== TG 16:0_12:0_18:2 ==

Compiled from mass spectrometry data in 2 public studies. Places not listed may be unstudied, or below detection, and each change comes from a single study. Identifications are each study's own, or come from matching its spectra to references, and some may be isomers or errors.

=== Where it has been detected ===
lung (Mus musculus)	1 study
lung (Mus musculus with Mycobacterium tuberculosis)	1 study
bone marrow-derived macrophages (Mus musculus)	1 study

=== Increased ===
bone marrow-derived macrophages from mice | LPS plus IFNγ vs untreated | 23-fold (n=4)